## PE 18:2_20:1

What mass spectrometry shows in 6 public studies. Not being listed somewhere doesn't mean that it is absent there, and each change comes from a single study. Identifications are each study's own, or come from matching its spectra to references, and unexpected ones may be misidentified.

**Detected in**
• liver (Mus musculus) | 2 studies
• tongue (Homo sapiens) | 1 study
• MCF-7 cells (Homo sapiens) | 1 study
• T-47D cells (Homo sapiens) | 1 study
• A549 cells (Homo sapiens) | 1 study
• bone marrow-derived macrophages (Mus musculus) | 1 study
• liver tumor (Mus musculus) | 1 study

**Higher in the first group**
• TLR7 ligand (48 h) vs no ligand, both preloaded with acetylated LDL, in bone marrow-derived macrophages from male C57BL/6J mice: 1.8x (n=4)
• TLR9 ligand (48 h) vs no ligand, both preloaded with acetylated LDL, in bone marrow-derived macrophages from male C57BL/6J mice: 2x (n=4)
• TLR7 ligand (24 h) vs untreated, in bone marrow-derived macrophages differentiated in culture from C57BL/6J mice: 1.5x (n=4)
• TLR9 ligand (24 h) vs untreated, in bone marrow-derived macrophages differentiated in culture from C57BL/6J mice: 1.6x (n=4)
• TLR2 ligand (48 h) vs untreated, in bone marrow-derived macrophages differentiated in culture from C57BL/6J mice: 2x (n=4)
• TLR4 ligand (48 h) vs untreated, in bone marrow-derived macrophages differentiated in culture from C57BL/6J mice: 1.7x (n=4); this study has 2 more such comparisons
• TLR2 ligand (48 h) vs untreated, in bone marrow-derived macrophages from C57BL/6J mice: 1.8x (n=4)
• TLR4 ligand (48 h) vs untreated, in bone marrow-derived macrophages from C57BL/6J mice: 1.6x (n=4)
• TLR7 ligand (48 h) vs untreated, in bone marrow-derived macrophages from C57BL/6J mice: 1.7x (n=4)
• TLR9 ligand (48 h) vs untreated, in bone marrow-derived macrophages from C57BL/6J mice: 1.5x (n=4)
• interferon-gamma vs untreated, in IFNAR knockout cells, in bone marrow-derived macrophages from C57BL/6J mice, IFNAR knockout: 1.8x (n=4)
• TLR4 ligand vs untreated, in IFNAR knockout cells, in bone marrow-derived macrophages from C57BL/6J mice, IFNAR knockout: 1.9x (n=4)
• palbociclib (200 nM, 7 days) vs DMSO, in human MCF-7 breast cancer cells: 1.6x (n=4)